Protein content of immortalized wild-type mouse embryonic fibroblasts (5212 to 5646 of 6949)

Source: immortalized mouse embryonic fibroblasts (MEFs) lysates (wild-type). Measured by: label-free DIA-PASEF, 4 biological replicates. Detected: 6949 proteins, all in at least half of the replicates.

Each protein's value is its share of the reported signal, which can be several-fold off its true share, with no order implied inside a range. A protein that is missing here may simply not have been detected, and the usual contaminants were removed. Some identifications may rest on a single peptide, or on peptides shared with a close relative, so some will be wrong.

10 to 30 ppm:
gene	protein
Aamdc	Mth938 domain-containing protein
Abcb8	Mitochondrial potassium channel ATP-binding subunit
Abhd10	Palmitoyl-protein thioesterase ABHD10, mitochondrial
Abhd5	1-acylglycerol-3-phosphate O-acyltransferase ABHD5
Abhd6	Monoacylglycerol lipase ABHD6
Abitram	Protein Abitram
Acss2	Acetyl-coenzyme A synthetase, cytoplasmic
Acy3	N-acyl-aromatic-L-amino acid amidohydrolase (carboxylate-forming)
Adarb1	Double-stranded RNA-specific editase 1
Agpat5	1-acyl-sn-glycerol-3-phosphate acyltransferase epsilon
Akap8l	A-kinase anchor protein 8-like
Alas1	5-aminolevulinate synthase, non-specific, mitochondrial
Aldh5a1	Succinate-semialdehyde dehydrogenase, mitochondrial
Aldh6a1	Methylmalonate-semialdehyde/malonate-semialdehyde dehydrogenase [acylating], mitochondrial
Alg14	UDP-N-acetylglucosamine transferase subunit ALG14
Alg9	Alpha-1,2-mannosyltransferase ALG9
Alkbh8	tRNA (carboxymethyluridine(34)-5-O)-methyltransferase ALKBH8
Als2	Alsin
Ankh	Mineralization regulator ANKH
Ankrd54	Ankyrin repeat domain-containing protein 54
Antxr1	Anthrax toxin receptor 1
Ap5b1	AP-5 complex subunit beta-1
Apbb1	Amyloid beta precursor protein binding family B member 1
Aplf	Aprataxin and PNK-like factor
Arfrp1	ADP-ribosylation factor-related protein 1
Arhgap12	Rho GTPase-activating protein 12
Arhgap22	Rho GTPase-activating protein 22
Arhgap23	Rho GTPase-activating protein 23
Arhgap29	Rho GTPase-activating protein 29
Arhgap31	Rho GTPase-activating protein 31
Arhgef10l	Rho guanine nucleotide exchange factor 10-like protein
Arl6	ADP-ribosylation factor-like protein 6
Armcx2	Armadillo repeat-containing X-linked protein 2
Arvcf	Splicing regulator ARVCF
Asb6	Ankyrin repeat and SOCS box protein 6
ASF1A	Histone chaperone ASF1A
Atg2b	Autophagy-related protein 2 homolog B
Atp2b4	Plasma membrane calcium-transporting ATPase 4
Atp6v0c	V-type proton ATPase 16 kDa proteolipid subunit c
Atpaf2	ATP synthase mitochondrial F1 complex assembly factor 2
Atrx	Transcriptional regulator ATRX
Atxn1l	Ataxin-1-like
Atxn3	Ataxin-3
Aurka	Aurora kinase A
Aurkb	Aurora kinase B
Bcas2	Pre-mRNA-splicing factor SPF27
Bcas3	BCAS3 microtubule associated cell migration factor
Bckdk	Branched-chain alpha-ketoacid dehydrogenase kinase
Bcl7b	B-cell CLL/lymphoma 7 protein family member B
Bfar	Bifunctional apoptosis regulator
Bloc1s4	Biogenesis of lysosome-related organelles complex 1 subunit 4
Bmp1	Bone morphogenetic protein 1
Bud23	18S rRNA (guanine-N(7))-methyltransferase
C1galt1	Glycoprotein-N-acetylgalactosamine 3-beta-galactosyltransferase 1
C1qtnf5	Complement C1q tumor necrosis factor-related protein 5
C2cd2	C2 domain-containing protein 2
C9orf72	Guanine nucleotide exchange factor C9orf72 homolog
Cacnb3	Voltage-dependent L-type calcium channel subunit beta-3
Camkk2	Calcium/calmodulin-dependent protein kinase kinase 2
Cbr1	Carbonyl reductase [NADPH] 1
Cbx1	Chromobox protein homolog 1
Ccdc90b	Coiled-coil domain-containing protein 90B, mitochondrial
Cd14	Monocyte differentiation antigen CD14
Cd302	CD302 antigen
Cdan1	Codanin-1
Cdc20	Cell division cycle protein 20 homolog
Cdc42ep5	Cdc42 effector protein 5
Cdc42se2	CDC42 small effector protein 2
CDCA7	Cell division cycle-associated protein 7
Cdk14	Cyclin-dependent kinase 14
Cds2	Phosphatidate cytidylyltransferase 2
Cep131	Centrosomal protein of 131 kDa
Cep250	Centrosome-associated protein CEP250
Cetn3	Centrin-3
Cfap300	Cilia- and flagella-associated protein 300
Chmp7	Charged multivesicular body protein 7
Chpf	Chondroitin sulfate synthase 2
Chsy1	Chondroitin sulfate synthase 1
Cic	Protein capicua homolog
Clca3a1	Calcium-activated chloride channel regulator 3A-1
Clk3	Dual specificity protein kinase CLK3
Cln5	Bis(monoacylglycero)phosphate synthase CLN5
Cnih4	Protein cornichon homolog 4
Cnot6	CCR4-NOT transcription complex subunit 6
Coa5	Cytochrome c oxidase assembly factor 5
Cog6	Conserved oligomeric Golgi complex subunit 6
Coprs	Coordinator of PRMT5 and differentiation stimulator
Coq3	Ubiquinone biosynthesis O-methyltransferase, mitochondrial
Coq4	Ubiquinone biosynthesis protein COQ4 homolog, mitochondrial
COX11	Cytochrome c oxidase assembly protein COX11, mitochondrial
COX14	Cytochrome c oxidase assembly protein COX14
Crtc3	CREB-regulated transcription coactivator 3
Cry1	Cryptochrome-1
Cry2	Cryptochrome-2
Crybg3	Beta/gamma crystallin domain-containing protein 3
Csgalnact2	Chondroitin sulfate N-acetylgalactosaminyltransferase 2
Ctdsp1	Carboxy-terminal domain RNA polymerase II polypeptide A small phosphatase 1
Cth	Cystathionine gamma-lyase
Cyb5r4	Cytochrome b5 reductase 4
Dars2	Aspartate--tRNA ligase, mitochondrial
Dcaf6	DDB1- and CUL4-associated factor 6
Dcp1a	mRNA-decapping enzyme 1A
Ddx49	Probable ATP-dependent RNA helicase DDX49
Ddx55	ATP-dependent RNA helicase DDX55
Ddx56	Probable ATP-dependent RNA helicase DDX56
Def6	Differentially expressed in FDCP 6
Dennd2b	DENN domain-containing protein 2B
Dffa	DNA fragmentation factor subunit alpha
Dguok	Deoxyguanosine kinase, mitochondrial
Dhrs9	Dehydrogenase/reductase SDR family member 9
Dicer1	Endoribonuclease Dicer
Dido1	Death-inducer obliterator 1
Dmac1	Distal membrane-arm assembly complex protein 1
Dnajc16	DnaJ homolog subfamily C member 16
Dnmbp	Dynamin-binding protein
Dph1	2-(3-amino-3-carboxypropyl)histidine synthase subunit 1
Dph2	2-(3-amino-3-carboxypropyl)histidine synthase subunit 2
Dse	Dermatan-sulfate epimerase
Dstyk	Dual serine/threonine and tyrosine protein kinase
Dtna	Dystrobrevin alpha
Dtx3l	E3 ubiquitin-protein ligase DTX3L
Dvl3	Segment polarity protein dishevelled homolog DVL-3
Ebna1bp2	Probable rRNA-processing protein EBP2
Eif4ebp2	Eukaryotic translation initiation factor 4E-binding protein 2
Elf2	ETS-related transcription factor Elf-2
Emg1	Ribosomal RNA small subunit methyltransferase NEP1
Eml2	Echinoderm microtubule-associated protein-like 2
Endog	Endonuclease G, mitochondrial
Ephx2	Bifunctional epoxide hydrolase 2
Erc2	ERC protein 2
Espl1	Separin
Exosc4	Exosome complex component RRP41
Exosc7	Exosome complex exonuclease RRP42
Fahd1	Oxaloacetate tautomerase FAHD1, mitochondrial
Fam118b	Protein FAM118B
Fam210a	Protein FAM210A
Fam227b	Protein FAM227B
Fam76a	Protein FAM76A
Fastkd2	FAST kinase domain-containing protein 2, mitochondrial
Fbxo45	F-box/SPRY domain-containing protein 1
Fgfr1	Fibroblast growth factor receptor 1
Fkbp14	Peptidyl-prolyl cis-trans isomerase FKBP14
Fkbpl	FK506-binding protein-like
Foxo1	Forkhead box protein O1
Frk	Tyrosine-protein kinase FRK
Galt	Galactose-1-phosphate uridylyltransferase
Gca	Grancalcin
Get1	Guided entry of tail-anchored proteins factor 1
Ggact	Gamma-glutamylaminecyclotransferase
Ggnbp2	Gametogenetin-binding protein 2
GMEB1	Glucocorticoid modulatory element-binding protein 1
Gna12	Guanine nucleotide-binding protein subunit alpha-12
Gnb4	Guanine nucleotide-binding protein subunit beta-4
Gpc4	Glypican-4
Gpr180	Integral membrane protein GPR180
Grm1	Metabotropic glutamate receptor 1
Gskip	GSK3B-interacting protein
Gstp2	Glutathione S-transferase P 2
Gstz1	Maleylacetoacetate isomerase
Gtf2h4	General transcription factor IIH subunit 4
Gtpbp6	Putative GTP-binding protein 6
Habp4	Intracellular hyaluronan-binding protein 4
Haus2	HAUS augmin-like complex subunit 2
Haus4	HAUS augmin-like complex subunit 4
Hax1	HCLS1-associated protein X-1
Hint3	Adenosine 5'-monophosphoramidase HINT3
Hmces	Abasic site processing protein HMCES
Hmg20b	SWI/SNF-related matrix-associated actin-dependent regulator of chromatin subfamily E member 1-related
Hmga2	High mobility group protein HMGI-C
Hpdl	4-hydroxyphenylpyruvate dioxygenase-like protein
Hps5	BLOC-2 complex member HPS5
Idua	Alpha-L-iduronidase
Ifrd2	Interferon-related developmental regulator 2
Ift122	Intraflagellar transport protein 122 homolog
Ift74	Intraflagellar transport protein 74 homolog
Ift80	Intraflagellar transport protein 80 homolog
Ilrun	Protein ILRUN
Ip6k1	Inositol hexakisphosphate kinase 1
Itga7	Integrin alpha-7
Jam3	Junctional adhesion molecule C
Junb	Transcription factor JunB
Kat7	Histone acetyltransferase KAT7
Kbtbd2	Kelch repeat and BTB domain-containing protein 2
Kctd20	BTB/POZ domain-containing protein KCTD20
Kdm4a	Lysine-specific demethylase 4A
Kiaa1671	Uncharacterized protein KIAA1671
Kiaa2013	Uncharacterized protein KIAA2013
Kif16b	Kinesin-like protein KIF16B
Kif21b	Kinesin-like protein KIF21B
Kif23	Kinesin-like protein KIF23
Klf13	Krueppel-like factor 13
Klhdc2	Kelch domain-containing protein 2
Krr1	KRR1 small subunit processome component homolog
Las1l	Ribosomal biogenesis protein LAS1L
Lats1	Serine/threonine-protein kinase LATS1
LBH	Protein LBH
Lmbrd2	G-protein coupled receptor-associated protein LMBRD2
Loxl1	Lysyl oxidase homolog 1
Loxl4	Lysyl oxidase homolog 4
Lpin2	Phosphatidate phosphatase LPIN2
Lrp6	Low-density lipoprotein receptor-related protein 6
Lrrc42	Leucine-rich repeat-containing protein 42
Lrrc8d	Volume-regulated anion channel subunit LRRC8D
Lsm11	U7 snRNA-associated Sm-like protein LSm11
Lsm5	U6 snRNA-associated Sm-like protein LSm5
Madd	MAP kinase-activating death domain protein
Magee1	Melanoma-associated antigen E1
Map3k2	Mitogen-activated protein kinase kinase kinase 2
Map3k3	Mitogen-activated protein kinase kinase kinase 3
Map4k2	Mitogen-activated protein kinase kinase kinase kinase 2
Mbnl3	Muscleblind-like protein 3
Mboat7	Membrane-bound acylglycerophosphatidylinositol O-acyltransferase MBOAT7
Mcl1	Induced myeloid leukemia cell differentiation protein Mcl-1 homolog
Med10	Mediator of RNA polymerase II transcription subunit 10
Med14	Mediator of RNA polymerase II transcription subunit 14
Med16	Mediator of RNA polymerase II transcription subunit 16
Med21	Mediator of RNA polymerase II transcription subunit 21
Med24	Mediator of RNA polymerase II transcription subunit 24
Med31	Mediator of RNA polymerase II transcription subunit 31
Med8	Mediator of RNA polymerase II transcription subunit 8
Med9	Mediator of RNA polymerase II transcription subunit 9
Mettl3	N(6)-adenosine-methyltransferase catalytic subunit METTL3
Mex3d	RNA-binding protein MEX3D
Mgst3	Glutathione S-transferase 3, mitochondrial
Mical3	[F-actin]-monooxygenase MICAL3
Mief1	Mitochondrial dynamics protein MID51
Mier1	Mesoderm induction early response protein 1
Mkrn2	E3 ubiquitin-protein ligase makorin-2
Mlh1	DNA mismatch repair protein Mlh1
Mndal	Myeloid cell nuclear differentiation antigen-like protein
Mob3a	MOB kinase activator 3A
Mon1b	Vacuolar fusion protein MON1 homolog B
Mpdz	Multiple PDZ domain protein
Mrc2	C-type mannose receptor 2
Mrpl54	Large ribosomal subunit protein mL54
mt-Co3	Cytochrome c oxidase subunit 3
Mtg1	Mitochondrial ribosome-associated GTPase 1
Mtm1	Myotubularin
Mtmr12	Myotubularin-related protein 12
Mtmr7	Phosphatidylinositol-3-phosphate phosphatase MTMR7
Mtrf1l	Peptide chain release factor 1-like, mitochondrial
Mtrr	Methionine synthase reductase
Mttp	Microsomal triglyceride transfer protein large subunit
Mvb12b	Multivesicular body subunit 12B
Nacc2	Nucleus accumbens-associated protein 2
Nagpa	N-acetylglucosamine-1-phosphodiester alpha-N-acetylglucosaminidase
Nat9	Alpha/beta-tubulin-N-acetyltransferase 9
Nbr1	Next to BRCA1 gene 1 protein
Ncoa3	Nuclear receptor coactivator 3
Ncoa7	Nuclear receptor coactivator 7
Ndrg2	Protein NDRG2
Ndst1	Bifunctional heparan sulfate N-deacetylase/N-sulfotransferase 1
Ndufaf8	NADH dehydrogenase [ubiquinone] 1 alpha subcomplex assembly factor 8
Nhp2	H/ACA ribonucleoprotein complex subunit 2
Ninl	Ninein-like protein
Nop14	Nucleolar protein 14
Npc1l1	NPC1-like intracellular cholesterol transporter 1
Nr2f6	Nuclear receptor subfamily 2 group F member 6
Nsmaf	Protein FAN
Nsun5	28S rRNA (cytosine-C(5))-methyltransferase
Nudt16l1	Tudor-interacting repair regulator protein
Ociad2	OCIA domain-containing protein 2
Orc4	Origin recognition complex subunit 4
Pacs2	Phosphofurin acidic cluster sorting protein 2
Pan2	PAN2-PAN3 deadenylation complex catalytic subunit Pan2
Pan3	PAN2-PAN3 deadenylation complex subunit Pan3
Papolg	Poly(A) polymerase gamma
Parp2	Poly [ADP-ribose] polymerase 2
Pbx2	Pre-B-cell leukemia transcription factor 2
Pclaf	PCNA-associated factor
Pde4a	3',5'-cyclic-AMP phosphodiesterase 4A
Pde4d	3',5'-cyclic-AMP phosphodiesterase 4D
Pdgfra	Platelet-derived growth factor receptor alpha
Pdk2	[Pyruvate dehydrogenase (acetyl-transferring)] kinase isozyme 2, mitochondrial
Pet100	Protein PET100 homolog, mitochondrial
Pex13	Peroxisomal membrane protein PEX13
Pex6	Peroxisomal ATPase PEX6
Phka2	Phosphorylase b kinase regulatory subunit alpha, liver isoform
Pi4k2b	Phosphatidylinositol 4-kinase type 2-beta
Pigx	GPI alpha-1,4-mannosyltransferase I, stabilizing subunit
Pimreg	Protein PIMREG
Pitpnc1	Cytoplasmic phosphatidylinositol transfer protein 1
Pitx2	Pituitary homeobox 2
Plcb1	1-phosphatidylinositol 4,5-bisphosphate phosphodiesterase beta-1
Pltp	Phospholipid transfer protein
Plxnd1	Plexin-D1
Pnpo	Pyridoxine-5'-phosphate oxidase
Podxl	Podocalyxin
POMGNT1	Protein O-linked-mannose beta-1,2-N-acetylglucosaminyltransferase 1
PPP1R8	Nuclear inhibitor of protein phosphatase 1
Ppp3cb	Serine/threonine-protein phosphatase 2B catalytic subunit beta isoform
Ppt2	Lysosomal thioesterase PPT2
Prkd2	Serine/threonine-protein kinase D2
Prp4k	Serine/threonine-protein kinase PRP4 homolog
Prpf18	Pre-mRNA-splicing factor 18
Ptprg	Receptor-type tyrosine-protein phosphatase gamma
Ptprs	Receptor-type tyrosine-protein phosphatase S
Qser1	Glutamine and serine-rich protein 1
Rab28	Ras-related protein Rab-28
Rab43	Ras-related protein Rab-43
Rabgap1l	Rab GTPase-activating protein 1-like
Rad51	DNA repair protein RAD51 homolog 1
Rad54l2	Helicase ARIP4
Ralbp1	RalA-binding protein 1
Rbbp5	Retinoblastoma-binding protein 5
Rbm19	Probable RNA-binding protein 19
Rbm33	RNA-binding protein 33
Rbm38	RNA-binding protein 38
Rbm42	RNA-binding protein 42
Rbm7	RNA-binding protein 7
Rcbtb2	RCC1 and BTB domain-containing protein 2
Rdh14	Retinol dehydrogenase 14
Relb	Transcription factor RelB
Rell1	RELT-like protein 1
Rft1	Man(5)GlcNAc(2)-PP-dolichol translocation protein RFT1
Rhpn2	Rhophilin-2
Rin3	Ras and Rab interactor 3
Ripk2	Receptor-interacting serine/threonine-protein kinase 2
Rmdn1	Regulator of microtubule dynamics protein 1
RNF11	RING finger protein 11
Rnf170	E3 ubiquitin-protein ligase RNF170
Rnf2	E3 ubiquitin-protein ligase RING2
Romo1	Reactive oxygen species modulator 1
rp9	Retinitis pigmentosa 9 protein homolog
Rpf1	Ribosome production factor 1
Rpp14	Ribonuclease P protein subunit p14
Rpp40	Ribonuclease P protein subunit p40
Rpusd4	Pseudouridylate synthase RPUSD4, mitochondrial
Rrn3	RNA polymerase I-specific transcription initiation factor RRN3
Rrp15	RRP15-like protein
Rrp7a	Ribosomal RNA-processing protein 7 homolog A
Rrp9	U3 small nucleolar RNA-interacting protein 2
Rtf2	Replication termination factor 2
Rxra	Retinoic acid receptor RXR-alpha
Samd4b	Protein Smaug homolog 2
Sar1a	Small COPII coat GTPase SAR1A
Sash1	SAM and SH3 domain-containing protein 1
Sc5d	Lathosterol oxidase
Scamp2	Secretory carrier-associated membrane protein 2
Sdc2	Syndecan-2
Sec22a	Vesicle-trafficking protein SEC22a
Senp3	Sentrin-specific protease 3
Septin6	Septin-6
Serinc1	Serine incorporator 1
Shprh	E3 ubiquitin-protein ligase SHPRH
Shroom1	Protein Shroom1
Siae	Sialate O-acetylesterase
Sike1	Suppressor of IKBKE 1
Ska1	SKA complex subunit 1
Slc12a6	Solute carrier family 12 member 6
Slc1a4	Neutral amino acid transporter A
Slc25a23	Mitochondrial adenyl nucleotide antiporter SLC25A23
Slc25a31	ADP/ATP translocase 4
Slc35a2	UDP-galactose translocator
Slc35b1	Solute carrier family 35 member B1
Slc35b4	Nucleotide sugar transporter SLC35B4
Slc39a1	Zinc transporter ZIP1
Slc6a9	Sodium- and chloride-dependent glycine transporter 1
Slc7a6	Y+L amino acid transporter 2
Smim8	Small integral membrane protein 8
Smpd1	Sphingomyelin phosphodiesterase
Smurf2	E3 ubiquitin-protein ligase SMURF2
Snupn	Snurportin-1
Sorcs2	VPS10 domain-containing receptor SorCS2
Sox9	Transcription factor SOX-9
Sphk2	Sphingosine kinase 2
Spon1	Spondin-1
Sppl2b	Signal peptide peptidase-like 2B
Spsb2	SPRY domain-containing SOCS box protein 2
Srd5a3	Polyprenal reductase
Srsf10	Serine/arginine-rich splicing factor 10
St3gal1	CMP-N-acetylneuraminate-beta-galactosamide-alpha-2,3-sialyltransferase 1
Stag1	Cohesin subunit SA-1
Stat5a	Signal transducer and activator of transcription 5A
Tango6	Transport and Golgi organization protein 6 homolog
Taok2	Serine/threonine-protein kinase TAO2
Tbc1d22a	TBC1 domain family member 22A
Tbl3	Transducin beta-like protein 3
Tbrg1	Transforming growth factor beta regulator 1
Tdp1	Tyrosyl-DNA phosphodiesterase 1
Tecpr1	Tectonin beta-propeller repeat-containing protein 1
Telo2	Telomere length regulation protein TEL2 homolog
Tent4b	Terminal nucleotidyltransferase 4B
Tfcp2	Alpha-globin transcription factor CP2
Tgif1	Homeobox protein TGIF1
Tgs1	Trimethylguanosine synthase
Tgtp2/Tgtp1	T-cell-specific guanine nucleotide triphosphate-binding protein 2
Thbs3	Thrombospondin-3
Tm7sf3	Transmembrane 7 superfamily member 3
Tmbim1	Protein lifeguard 3
Tmem168	Transmembrane protein 168
Tmem176a	Transmembrane protein 176A
Tmem242	Transmembrane protein 242
Tor2a	Torsin-2A
Tp53bp2	Apoptosis-stimulating of p53 protein 2
Tprkb	EKC/KEOPS complex subunit Tprkb
Traf7	E3 ubiquitin-protein ligase TRAF7
Trerf1	Transcriptional-regulating factor 1
Triap1	TP53-regulated inhibitor of apoptosis 1
Trmt61a	tRNA (adenine(58)-N(1))-methyltransferase catalytic subunit TRMT61A
Trmu	Mitochondrial tRNA-specific 2-thiouridylase 1
TRPC4	Short transient receptor potential channel 4
Trps1	Zinc finger transcription factor Trps1
Tsen54	tRNA-splicing endonuclease subunit Sen54
Tsr3	18S rRNA aminocarboxypropyltransferase
Ttc17	Tetratricopeptide repeat protein 17
Ttc39c	Tetratricopeptide repeat protein 39C
Ttc5	Tetratricopeptide repeat protein 5
Ttyh2	Protein tweety homolog 2
Ttyh3	Protein tweety homolog 3
Tuft1	Tuftelin
Txnip	Thioredoxin-interacting protein
Usp3	Ubiquitin carboxyl-terminal hydrolase 3
Utp14a	U3 small nucleolar RNA-associated protein 14 homolog A
Vamp2	Vesicle-associated membrane protein 2
Vamp4	Vesicle-associated membrane protein 4
Vgll4	Transcription cofactor vestigial-like protein 4
Vps51	Vacuolar protein sorting-associated protein 51 homolog
Wac	WW domain-containing adapter protein with coiled-coil
Wbp4	WW domain-binding protein 4
Wdfy2	WD repeat and FYVE domain-containing protein 2
Wdr18	WD repeat-containing protein 18
Wdr41	WD repeat-containing protein 41
Wdr46	WD repeat-containing protein 46
Wdr54	WD repeat-containing protein 54
Wdr62	WD repeat-containing protein 62
Wdr73	Integrator complex assembly factor WDR73
Yju2	Splicing factor YJU2
Ylpm1	YLP motif-containing protein 1
Zcchc24	Zinc finger CCHC domain-containing protein 24
Zmat2	Zinc finger matrin-type protein 2
Zmym3	Zinc finger MYM-type protein 3
Znf277	Zinc finger protein 277
Znf281	Zinc finger protein 281
Znf385a	Zinc finger protein 385A